## Inpp5d (Phosphatidylinositol 3,4,5-trisphosphate 5-phosphatase 1) in Rattus norvegicus

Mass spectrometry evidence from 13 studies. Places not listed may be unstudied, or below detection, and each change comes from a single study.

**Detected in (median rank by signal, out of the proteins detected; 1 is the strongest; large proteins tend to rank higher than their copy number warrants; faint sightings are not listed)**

- spleen | rank 300 of 2600 (1 study)
- NR8383 macrophages | rank 390 of 1300 (1 study)
- NR8383 cells | rank 730 of 3700 (2 studies, 500 to 970)
- right ventricle | rank 430 of 1000 (1 study)
- thymus | rank 870 of 3800 (1 study)
- prostate | rank 1600 of 3900 (1 study)
- lung | rank 2300 of 6400 (2 studies, 1100 to 3600)
- spinal cord | rank 4000 of 7100 (1 study)
- neurointermediate lobe of pituitary | rank 4600 of 7400 (2 studies, 4400 to 4900)

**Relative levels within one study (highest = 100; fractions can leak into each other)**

- spleen 100, lung 13, kidney 8, skeletal muscle 7, down to heart 3

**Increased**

- hippocampus of young (1.5-month-old) male rats | NHE6 knockout vs wild type | 1.4x (n=7)
- hippocampus of 8.5-month-old male rats | NHE6 knockout vs wild type | 1.4x (n=7)

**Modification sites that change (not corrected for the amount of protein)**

- S971 phosphorylation (P97573): kidney of Wistar rats | cyclosporine A (3 days) vs saline vehicle | 1.6x higher (n=4)